Title: gfm2, Ribosome-releasing factor 2, mitochondrial, Danio rerio

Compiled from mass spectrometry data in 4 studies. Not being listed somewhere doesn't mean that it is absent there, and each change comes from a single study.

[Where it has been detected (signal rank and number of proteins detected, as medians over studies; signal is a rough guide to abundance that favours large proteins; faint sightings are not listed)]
• ventricle — no. 2000 of 5000 (1 study)
• sperm — no. 2000 of 4700 (1 study)
• atrium — no. 2400 of 5300 (1 study)
• PAC2 cells — no. 3200 of 6400 (1 study)
• larval trunk — no. 4500 of 6800 (1 study)